Title: Peptidyl-prolyl cis-trans isomerase (cyn-12), Caenorhabditis elegans

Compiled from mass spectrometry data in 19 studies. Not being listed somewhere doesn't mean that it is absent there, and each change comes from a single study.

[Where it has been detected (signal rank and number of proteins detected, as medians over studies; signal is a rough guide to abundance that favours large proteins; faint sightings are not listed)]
- embryo  #1100 of 1900 (1 study)
- whole animal  #1600 of 4300 (3 studies, 1100 to 1700)
- whole body  #1900 of 5100 (5 studies, 1200 to 2900)
- gonad  #1400 of 2500 (1 study)
- larva  #1800 of 3300 (1 study)
- whole organism  #2100 of 4100 (4 studies, 1600 to 2700)
- dauer larva  #1900 of 3100 (1 study)
- young adult  #2600 of 5200 (2 studies, 2200 to 3000)

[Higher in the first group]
- single whole adult Caenorhabditis elegans worms; adult day 10 vs adult day 1: 1.5-fold (n=10)
- insoluble protein aggregates from Caenorhabditis elegans; day 6 vs day 0, wild type: 2.3-fold (n=3)

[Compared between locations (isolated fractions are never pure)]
- Caenorhabditis elegans; gonad vs intestine, single-worm tissue: 4.4-fold higher (n=6)
- Caenorhabditis elegans; gonad vs intestine, tissue pooled from five worms: 3.5-fold higher (n=4)